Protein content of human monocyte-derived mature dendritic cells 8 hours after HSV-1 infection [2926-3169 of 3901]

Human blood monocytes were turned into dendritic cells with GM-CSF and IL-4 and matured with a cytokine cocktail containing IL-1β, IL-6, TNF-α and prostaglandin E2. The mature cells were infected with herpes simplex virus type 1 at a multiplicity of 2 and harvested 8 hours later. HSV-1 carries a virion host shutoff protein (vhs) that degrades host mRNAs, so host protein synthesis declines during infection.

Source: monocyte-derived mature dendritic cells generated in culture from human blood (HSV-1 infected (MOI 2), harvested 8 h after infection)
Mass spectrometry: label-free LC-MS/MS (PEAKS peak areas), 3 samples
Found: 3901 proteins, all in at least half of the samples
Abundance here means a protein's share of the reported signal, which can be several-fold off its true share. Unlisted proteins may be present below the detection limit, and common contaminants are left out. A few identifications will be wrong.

2926. MRPL11 Large ribosomal subunit protein uL11m [Q9Y3B7]	15 ppm
2927. LIMD2 LIM domain-containing protein 2 [Q9BT23]	15 ppm
2928. ALAS1 5-aminolevulinate synthase, non-specific, mitochondrial [P13196]	15 ppm
2929. ILKAP Integrin-linked kinase-associated serine/threonine phosphatase 2C [Q9H0C8]	15 ppm
2930. LCMT1 Leucine carboxyl methyltransferase 1 [Q9UIC8]	15 ppm
2931. JMJD6 Bifunctional arginine demethylase and lysyl-hydroxylase JMJD6 [K7EJU9]	15 ppm
2932. SKIC3 Superkiller complex protein 3 [Q6PGP7]	15 ppm
2933. SMARCC1 SWI/SNF complex subunit SMARCC1 [Q92922]	15 ppm
2934. HNRNPLL Heterogeneous nuclear ribonucleoprotein L-like [B7WPG3]	15 ppm
2935. SCRIB Protein scribble homolog [Q14160]	15 ppm
2936. MRPS27 Small ribosomal subunit protein mS27 [Q92552]	15 ppm
2937. ZFR Zinc finger RNA-binding protein [Q96KR1]	15 ppm
2938. ALDH7A1 Alpha-aminoadipic semialdehyde dehydrogenase [A0A1B0GUA1]	15 ppm
2939. SLC4A7 Anion exchange protein [A0A0A0MST8]	15 ppm
2940. OTULINL Inactive ubiquitin thioesterase OTULINL [Q9NUU6]	15 ppm
2941. RBM7 RNA binding motif protein 7 isoform CRA_c [J3KPD3]	15 ppm
2942. UL36 Large tegument protein deneddylase [P10220] from Human herpesvirus 1	15 ppm
2943. PGGT1B Geranylgeranyl transferase type-1 subunit beta [P53609]	15 ppm
2944. TAB1 TGF-beta-activated kinase 1 and MAP3K7-binding protein 1 [Q15750]	15 ppm
2945. VPS37A Vacuolar protein sorting-associated protein 37A [Q8NEZ2]	15 ppm
2946. TNFSF4 Tumor necrosis factor ligand superfamily member 4 [P23510]	15 ppm, seen in 2 of 3
2947. ARMC8 Armadillo repeat-containing protein 8 [Q8IUR7]	15 ppm
2948. BUD31 Protein BUD31 homolog [P41223]	14 ppm
2949. MAP2K3 Dual specificity mitogen-activated protein kinase kinase 3 [P46734]	14 ppm
2950. SSH3 Protein phosphatase Slingshot homolog 3 [Q8TE77]	14 ppm
2951. CHKB Choline/ethanolamine kinase [Q9Y259]	14 ppm, seen in 2 of 3
2952. MRPL38 Large ribosomal subunit protein mL38 [Q96DV4]	14 ppm
2953. PRKAR2B cAMP-dependent protein kinase type II-beta regulatory subunit [P31323]	14 ppm
2954. NDUFA6 NADH dehydrogenase [ubiquinone] 1 alpha subcomplex subunit 6 [P56556]	14 ppm, seen in 2 of 3
2955. CNOT2 CCR4-NOT transcription complex subunit 2 [F8VV52]	14 ppm
2956. SMG9 Nonsense-mediated mRNA decay factor SMG9 [Q9H0W8]	14 ppm
2957. CPM Carboxypeptidase M [P14384]	14 ppm, seen in 2 of 3
2958. MRPS31 Small ribosomal subunit protein mS31 [Q92665]	14 ppm
2959. BTAF1 TATA-binding protein-associated factor 172 [O14981]	14 ppm
2960. FCHSD1 F-BAR and double SH3 domains protein 1 [Q86WN1]	14 ppm
2961. UL8 DNA helicase/primase complex-associated protein [P10192] from Human herpesvirus 1	14 ppm
2962. BCL2L13 Bcl-2-like protein 13 [Q9BXK5]	14 ppm
2963. SCRN1 Secernin-1 [Q12765]	14 ppm
2964. UBE2H Ubiquitin-conjugating enzyme E2 H [H7C4M9]	14 ppm
2965. TMX4 Thioredoxin-related transmembrane protein 4 [Q9H1E5]	14 ppm, seen in 2 of 3
2966. HEATR3 HEAT repeat-containing protein 3 [Q7Z4Q2]	14 ppm
2967. CIC Protein capicua homolog [I3L2J0]	14 ppm
2968. ADGRB2 Adhesion G protein-coupled receptor B2 [A2A3C2]	14 ppm, seen in 2 of 3
2969. TMEM165 Transmembrane protein 165 [V9GY93]	14 ppm
2970. ZNF687 Zinc finger protein 687 [F8WCX2]	14 ppm, seen in 2 of 3
2971. YBX1 Y-box-binding protein 1 [P67809]	14 ppm
2972. RBM47 RNA-binding protein 47 [A0AV96]	14 ppm
2973. LRP1 Prolow-density lipoprotein receptor-related protein 1 [Q07954]	14 ppm
2974. ATP6V0A2 V-type proton ATPase 116 kDa subunit a 2 [Q9Y487]	14 ppm
2975. ALDH5A1 Succinate-semialdehyde dehydrogenase mitochondrial [C9J8Q5]	14 ppm
2976. TBCEL Tubulin-specific chaperone cofactor E-like protein [Q5QJ74]	14 ppm
2977. TP53I3 Quinone oxidoreductase PIG3 [Q53FA7]	14 ppm
2978. WDR33 pre-mRNA 3' end processing protein WDR33 [Q9C0J8]	14 ppm
2979. TRRAP Transformation/transcription domain-associated protein [F2Z2U4]	14 ppm
2980. UCHL1 Ubiquitin carboxyl-terminal hydrolase isozyme L1 [P09936]	14 ppm
2981. GSK3B Glycogen synthase kinase-3 beta [P49841]	14 ppm
2982. ISG15 Ubiquitin-like protein ISG15 [A0A096LPJ4]	14 ppm
2983. DNAJC10 DnaJ homolog subfamily C member 10 [Q8IXB1]	14 ppm
2984. BAG4 BAG family molecular chaperone regulator 4 [O95429]	14 ppm
2985. ARHGAP31 Rho GTPase-activating protein 31 [Q2M1Z3]	14 ppm
2986. RILP Rab-interacting lysosomal protein [Q96NA2]	14 ppm
2987. POLR2G DNA-directed RNA polymerase II subunit RPB7 [P62487]	14 ppm
2988. UNC13D Protein unc-13 homolog D [Q70J99]	14 ppm
2989. CLIP1 CAP-Gly domain-containing linker protein 1 [J3KP58]	14 ppm
2990. RASA2 Ras GTPase-activating protein 2 [Q15283]	14 ppm, seen in 2 of 3
2991. SNX18 Sorting nexin-18 [Q96RF0]	14 ppm, seen in 2 of 3
2992. ZFYVE16 Zinc finger FYVE domain-containing protein 16 [Q7Z3T8]	14 ppm
2993. OTUD4 OTU domain-containing protein 4 [Q01804]	14 ppm
2994. EIF1B Eukaryotic translation initiation factor 1b [O60739]	14 ppm
2995. NPC1 NPC intracellular cholesterol transporter 1 [O15118]	14 ppm
2996. SCAF4 SR-related and CTD-associated factor 4 [O95104]	14 ppm
2997. TAF10 Transcription initiation factor TFIID subunit 10 [Q12962]	14 ppm
2998. NBAS NBAS subunit of NRZ tethering complex [A2RRP1]	14 ppm
2999. PDIA5 Protein disulfide-isomerase A5 [Q14554]	14 ppm
3000. DHX58 ATP-dependent RNA helicase DHX58 [Q96C10]	14 ppm
3001. ATP2C1 Calcium-transporting ATPase type 2C member 1 [H0Y9V7]	14 ppm
3002. MRPS25 Small ribosomal subunit protein mS25 [P82663]	14 ppm, seen in 2 of 3
3003. PIGS GPI-anchor transamidase component PIGS [Q96S52]	14 ppm
3004. GLIPR1 Glioma pathogenesis-related protein 1 [P48060]	13 ppm
3005. GALK2 N-acetylgalactosamine kinase [B7ZAX5]	13 ppm
3006. CLASP2 CLIP-associating protein 2 [E7EW49]	13 ppm
3007. CARS2 Probable cysteine--tRNA ligase, mitochondrial [Q9HA77]	13 ppm, seen in 2 of 3
3008. H2BC26 Histone H2B type 3-B [Q8N257]	13 ppm, seen in 2 of 3
3009. MGAT2 Alpha-1,6-mannosyl-glycoprotein 2-beta-N-acetylglucosaminyltransferase [Q10469]	13 ppm
3010. NUP43 Nucleoporin Nup43 [Q8NFH3]	13 ppm, seen in 2 of 3
3011. PARP10 Poly [ADP-ribose] polymerase [E9PK67]	13 ppm
3012. POTEF POTE ankyrin domain family member F [A5A3E0]	13 ppm
3013. AP1G2 AP-1 complex subunit gamma-like 2 [O75843]	13 ppm
3014. TRAPPC10 Trafficking protein particle complex subunit 10 [P48553]	13 ppm
3015. NRP1 Neuropilin [E9PEP6]	13 ppm
3016. TAPBPL Tapasin-related protein [Q9BX59]	13 ppm
3017. EXOC8 Exocyst complex component 8 [Q8IYI6]	13 ppm
3018. RABGAP1L Rab GTPase-activating protein 1-like [Q5R372]	13 ppm
3019. DDX19B ATP-dependent RNA helicase DDX19B [Q9UMR2]	13 ppm
3020. UL32 Packaging protein UL32 [P10216] from Human herpesvirus 1	13 ppm
3021. BICD2 Protein bicaudal D homolog 2 [Q8TD16]	13 ppm
3022. CHM Rab proteins geranylgeranyltransferase component A 1 [P24386]	13 ppm, seen in 2 of 3
3023. RAB20 Ras-related protein Rab-20 [Q9NX57]	13 ppm
3024. CLPX ATP-dependent clpX-like chaperone, mitochondrial [O76031]	13 ppm
3025. STUB1 E3 ubiquitin-protein ligase CHIP [Q9UNE7]	13 ppm, seen in 2 of 3
3026. ACADSB Short/branched chain specific acyl-CoA dehydrogenase, mitochondrial [P45954]	13 ppm, seen in 2 of 3
3027. TBC1D1 TBC1 domain family member 1 [Q86TI0]	13 ppm
3028. NCOA5 Nuclear receptor coactivator 5 [Q9HCD5]	13 ppm, seen in 2 of 3
3029. NT5DC1 5'-nucleotidase domain-containing protein 1 [Q5TFE4]	13 ppm
3030. MRPL41 Large ribosomal subunit protein mL41 [Q8IXM3]	13 ppm
3031. SLC25A12 Electrogenic aspartate/glutamate antiporter SLC25A12, mitochondrial [O75746]	13 ppm
3032. VAT1L Synaptic vesicle membrane protein VAT-1 homolog-like [Q9HCJ6]	13 ppm, seen in 2 of 3
3033. MAGED2 Melanoma-associated antigen D2 [Q5H909]	13 ppm
3034. GOLM2 Protein GOLM2 [Q6P4E1]	13 ppm
3035. WDR13 WD repeat-containing protein 13 [Q9H1Z4]	13 ppm
3036. ABCC1 Multidrug resistance-associated protein 1 [I3L4X2]	13 ppm
3037. FNDC3B Fibronectin type III domain-containing protein 3B [Q53EP0]	13 ppm
3038. ORAI1 Calcium release-activated calcium channel protein 1 [Q96D31]	13 ppm, seen in 2 of 3
3039. MCM5 DNA helicase [B1AHB1]	13 ppm
3040. ALDH1A1 Aldehyde dehydrogenase 1A1 [P00352]	13 ppm
3041. CD2BP2 CD2 antigen cytoplasmic tail-binding protein 2 [O95400]	13 ppm
3042. CASP6 Caspase-6 [P55212]	13 ppm
3043. RMDN2 Regulator of microtubule dynamics protein 2 [Q96LZ7]	13 ppm
3044. ATXN3 Ataxin-3 [P54252]	13 ppm, seen in 2 of 3
3045. GADD45GIP1 Large ribosomal subunit protein mL64 [Q8TAE8]	13 ppm
3046. PPP4R1 Serine/threonine-protein phosphatase 4 regulatory subunit 1 [Q8TF05]	13 ppm, seen in 2 of 3
3047. ADCY7 Adenylate cyclase type 7 [P51828]	13 ppm
3048. CHCHD4 Mitochondrial intermembrane space import and assembly protein 40 [Q8N4Q1]	13 ppm
3049. CREB1 Cyclic AMP-responsive element-binding protein 1 [P16220]	13 ppm
3050. SYNRG Synergin gamma [Q9UMZ2]	13 ppm
3051. FBXO7 F-box only protein 7 [Q9Y3I1]	13 ppm
3052. TMEM192 Transmembrane protein 192 [Q8IY95]	13 ppm
3053. NBEAL2 Neurobeachin-like protein 2 [Q6ZNJ1]	13 ppm
3054. PLEKHA2 Pleckstrin homology domain-containing family A member 2 [Q9HB19]	13 ppm
3055. RUBCN Run domain Beclin-1-interacting and cysteine-rich domain-containing protein [Q92622]	13 ppm
3056. ARAF Serine/threonine-protein kinase A-Raf [P10398]	13 ppm
3057. USP12 Ubiquitin carboxyl-terminal hydrolase 12 [O75317]	13 ppm, seen in 2 of 3
3058. EXOC2 Exocyst complex component 2 [Q96KP1]	13 ppm
3059. INPP5K Inositol polyphosphate 5-phosphatase K [Q9BT40]	13 ppm
3060. CDC27 Cell division cycle protein 27 homolog [P30260]	13 ppm
3061. DCUN1D3 DCN1-like protein 3 [Q8IWE4]	13 ppm
3062. ASAP2 Arf-GAP with SH3 domain, ANK repeat and PH domain-containing protein 2 [O43150]	13 ppm
3063. BDH1 D-beta-hydroxybutyrate dehydrogenase, mitochondrial [Q02338]	13 ppm
3064. ZMAT2 Zinc finger matrin-type protein 2 [Q96NC0]	13 ppm
3065. TAB2 TGF-beta-activated kinase 1 and MAP3K7-binding protein 2 [A0A1B0GV57]	13 ppm
3066. IK Protein Red [Q13123]	12 ppm
3067. ATXN2 Ataxin-2 [Q99700]	12 ppm
3068. XPO4 Exportin-4 [F2Z2X4]	12 ppm
3069. PELP1 Proline- glutamic acid- and leucine-rich protein 1 [C9JFV4]	12 ppm
3070. CAPN7 Calpain-7 [Q9Y6W3]	12 ppm
3071. FLOT1 Flotillin-1 [O75955]	12 ppm, seen in 2 of 3
3072. WTAP Pre-mRNA-splicing regulator WTAP [Q15007]	12 ppm
3073. CD1A T-cell surface glycoprotein CD1a [P06126]	12 ppm, seen in 2 of 3
3074. ATE1 Arginyl-tRNA--protein transferase 1 [F5GXE4]	12 ppm, seen in 2 of 3
3075. ACY1 Aminoacylase [A0A1B0GU86]	12 ppm
3076. STK39 STE20/SPS1-related proline-alanine-rich protein kinase [Q9UEW8]	12 ppm
3077. UBQLN2 Ubiquilin-2 [Q9UHD9]	12 ppm, seen in 2 of 3
3078. UBLCP1 Ubiquitin-like domain-containing CTD phosphatase 1 [Q8WVY7]	12 ppm
3079. ANTXR2 Anthrax toxin receptor 2 [J3KPY9]	12 ppm, seen in 2 of 3
3080. VPS53 Vacuolar protein sorting-associated protein 53 homolog [Q5VIR6]	12 ppm
3081. TLN2 Talin-2 [Q9Y4G6]	12 ppm, seen in 2 of 3
3082. NCS1 Neuronal calcium sensor 1 [P62166]	12 ppm
3083. CD33 Myeloid cell surface antigen CD33 [P20138]	12 ppm
3084. HMBS Porphobilinogen deaminase [F5GY90]	12 ppm
3085. GRWD1 Glutamate-rich WD repeat-containing protein 1 [Q9BQ67]	12 ppm
3086. JAK2 Tyrosine-protein kinase JAK2 [O60674]	12 ppm
3087. SHMT1 Serine hydroxymethyltransferase, cytosolic [P34896]	12 ppm
3088. MAPRE2 Microtubule-associated protein RP/EB family member 2 [Q15555]	12 ppm, seen in 2 of 3
3089. gG Envelope glycoprotein G [P06484] from Human herpesvirus 1	12 ppm
3090. TNIP2 TNFAIP3-interacting protein 2 [Q8NFZ5]	12 ppm
3091. ZFYVE1 Zinc finger FYVE domain-containing protein 1 [Q9HBF4]	12 ppm
3092. BET1 BET1 homolog [H7C1N3]	12 ppm, seen in 2 of 3
3093. MAPK9 Mitogen-activated protein kinase 9 [P45984]	12 ppm
3094. LMF2 Lipase maturation factor 2 [Q9BU23]	12 ppm, seen in 2 of 3
3095. AIFM2 Ferroptosis suppressor protein 1 [Q9BRQ8]	12 ppm
3096. GET4 Golgi to ER traffic protein 4 homolog [Q7L5D6]	12 ppm, seen in 2 of 3
3097. FUNDC2 FUN14 domain-containing protein 2 [Q9BWH2]	12 ppm, seen in 2 of 3
3098. YME1L1 ATP-dependent zinc metalloprotease YME1L1 [Q96I63]	12 ppm
3099. NACA4P Putative nascent polypeptide-associated complex subunit alpha-like protein [Q9BZK3]	12 ppm
3100. LDAH Lipid droplet-associated hydrolase [Q9H6V9]	12 ppm
3101. TAPT1 Transmembrane anterior posterior transformation protein 1 homolog [Q6NXT6]	12 ppm
3102. TLR8 Toll-like receptor 8 [Q9NR97]	12 ppm, seen in 2 of 3
3103. FAS Tumor necrosis factor receptor superfamily member 6 [P25445]	12 ppm
3104. NEDD8-MDP1 NEDD8-MDP1 readthrough [E9PL57]	12 ppm, seen in 2 of 3
3105. COG4 Conserved oligomeric Golgi complex subunit 4 [A0A0A0MS45]	12 ppm, seen in 2 of 3
3106. B3GLCT Beta-1,3-glucosyltransferase [Q6Y288]	12 ppm
3107. PARP14 Poly(ADP-ribose) polymerase family member 14 [H7C5R8]	12 ppm
3108. CRYL1 Lambda-crystallin homolog [Q9Y2S2]	12 ppm
3109. EPB41 EPB41 protein [Q4VB86]	12 ppm
3110. NTMT1 N-terminal Xaa-Pro-Lys N-methyltransferase 1 [Q9BV86]	12 ppm
3111. NELFA Negative elongation factor A [A0A0C4DFX9]	12 ppm
3112. INPP1 Inositol polyphosphate 1-phosphatase [P49441]	12 ppm
3113. PIK3R5 Phosphoinositide 3-kinase regulatory subunit 5 [J3KSW1]	12 ppm
3114. TCP11L1 T-complex protein 11-like protein 1 [Q9NUJ3]	12 ppm
3115. ARL3 ADP-ribosylation factor-like protein 3 [P36405]	12 ppm, seen in 2 of 3
3116. NUDT4 Diphosphoinositol polyphosphate phosphohydrolase 2 [Q9NZJ9]	12 ppm
3117. RGS19 Regulator of G-protein signaling 19 [P49795]	12 ppm
3118. SNX29 Sorting nexin-29 [Q8TEQ0]	12 ppm
3119. POGZ Pogo transposable element with ZNF domain [Q7Z3K3]	12 ppm, seen in 2 of 3
3120. OAS3 2'-5'-oligoadenylate synthase 3 [Q9Y6K5]	12 ppm
3121. TOMM22 Mitochondrial import receptor subunit TOM22 homolog [Q9NS69]	12 ppm
3122. AFDN Afadin [J3KN01]	12 ppm, seen in 2 of 3
3123. PLEKHA5 PLEKHA5 protein [A0JP02]	11 ppm
3124. NFYA Nuclear transcription factor Y subunit alpha [P23511]	11 ppm
3125. OSBPL9 Oxysterol-binding protein-related protein 9 [Q96SU4]	11 ppm
3126. LYAR Cell growth-regulating nucleolar protein [Q9NX58]	11 ppm
3127. DAGLB Sn1-specific diacylglycerol lipase beta [E7ET49]	11 ppm
3128. EXOC4 Exocyst complex component 4 [Q96A65]	11 ppm
3129. MRPS34 Small ribosomal subunit protein mS34 [P82930]	11 ppm, seen in 2 of 3
3130. AFTPH Aftiphilin [Q6ULP2]	11 ppm
3131. DCAF11 DDB1- and CUL4-associated factor 11 [H0YL29]	11 ppm, seen in 2 of 3
3132. EFL1 Elongation factor-like GTPase 1 [Q7Z2Z2]	11 ppm
3133. TBCD Tubulin-specific chaperone D [Q9BTW9]	11 ppm, seen in 2 of 3
3134. RAF1 RAF proto-oncogene serine/threonine-protein kinase [P04049]	11 ppm
3135. OSBPL11 Oxysterol-binding protein-related protein 11 [Q9BXB4]	11 ppm
3136. LRRC57 Leucine-rich repeat-containing protein 57 [H3BSW0]	11 ppm, seen in 2 of 3
3137. AAK1 AP2-associated protein kinase 1 [Q2M2I8]	11 ppm
3138. MRPL14 Large ribosomal subunit protein uL14m [Q6P1L8]	11 ppm
3139. NAV1 Neuron navigator 1 [Q8NEY1]	11 ppm
3140. YTHDF2 YTH domain-containing family protein 2 [Q9Y5A9]	11 ppm
3141. PRPF38A Pre-mRNA-splicing factor 38A [Q8NAV1]	11 ppm
3142. NELFE Negative elongation factor E [P18615]	11 ppm
3143. VPS52 Vacuolar protein sorting-associated protein 52 homolog [Q8N1B4]	11 ppm
3144. TMUB1 Transmembrane and ubiquitin-like domain-containing protein 1 [C9JE12]	11 ppm
3145. OAS1 2'-5'-oligoadenylate synthase 1 [P00973]	11 ppm, seen in 2 of 3
3146. STRN3 Striatin-3 [Q13033]	11 ppm, seen in 2 of 3
3147. TFIP11 Tuftelin-interacting protein 11 [Q9UBB9]	11 ppm, seen in 2 of 3
3148. TOR2A Torsin-2A [Q5JU69]	11 ppm
3149. ARMH3 Armadillo-like helical domain-containing protein 3 [Q5T2E6]	11 ppm, seen in 2 of 3
3150. SCYL2 SCY1-like protein 2 [Q6P3W7]	11 ppm
3151. CD207 C-type lectin domain family 4 member K [Q9UJ71]	11 ppm, seen in 2 of 3
3152. PATL1 Protein PAT1 homolog 1 [Q86TB9]	11 ppm
3153. ACYP1 Acylphosphatase [G3V2U7]	11 ppm
3154. SPAG7 Sperm-associated antigen 7 [O75391]	11 ppm
3155. ABCB7 Iron-sulfur clusters transporter ABCB7, mitochondrial [O75027]	11 ppm
3156. RBM17 Splicing factor 45 [Q96I25]	11 ppm
3157. RYBP RING1 and YY1-binding protein [Q8N488]	11 ppm
3158. TRAF6 TNF receptor-associated factor 6 [Q9Y4K3]	11 ppm, seen in 2 of 3
3159. MBD1 Methyl-CpG-binding domain protein 1 [A0A0A0MS90]	11 ppm
3160. VIPAS39 Spermatogenesis-defective protein 39 homolog [Q9H9C1]	11 ppm
3161. SNTB1 Beta-1-syntrophin [Q13884]	11 ppm
3162. MLST8 Target of rapamycin complex subunit LST8 [A0A0A0MR05]	11 ppm
3163. ITGA4 Integrin alpha-4 [P13612]	11 ppm
3164. WASHC2A WASH complex subunit 2A [E7ESD2]	11 ppm
3165. SRPK2 SRSF protein kinase 2 [P78362]	11 ppm
3166. ARMC10 Armadillo repeat-containing protein 10 [Q8N2F6]	11 ppm
3167. BMP2K BMP-2-inducible protein kinase [Q9NSY1]	11 ppm, seen in 2 of 3
3168. HDAC6 Protein deacetylase HDAC6 [Q9UBN7]	11 ppm
3169. MRPS23 Small ribosomal subunit protein mS23 [Q9Y3D9]	11 ppm